## Chaetomium thermophilum GTP-binding protein rho1-like protein (CTHT_0013650) [G0S1H8]

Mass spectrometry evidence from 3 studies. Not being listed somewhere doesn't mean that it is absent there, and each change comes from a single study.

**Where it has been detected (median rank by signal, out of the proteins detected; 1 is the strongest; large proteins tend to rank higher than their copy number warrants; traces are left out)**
- cultured cells	no. 580 of 5000 (1 study)
- mycelium	no. 1100 of 3700 (1 study)

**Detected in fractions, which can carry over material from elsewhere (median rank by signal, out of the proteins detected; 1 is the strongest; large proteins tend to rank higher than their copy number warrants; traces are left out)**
- cultured cells, high-molecular-weight SEC fractions	no. 430 of 3000 (1 study)